**GSKIP – GSK3-beta interaction protein, Sus scrofa [A0A481B832]**

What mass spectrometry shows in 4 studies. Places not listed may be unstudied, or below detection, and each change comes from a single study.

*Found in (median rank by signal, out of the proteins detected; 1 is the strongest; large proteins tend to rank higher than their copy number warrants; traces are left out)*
- pancreas [no. 3000 of 6500 (2 studies, 2900 to 3000)]
- pancreatic ductal organoids [no. 4000 of 8300 (1 study)]
- liver [no. 3700 of 5600 (1 study)]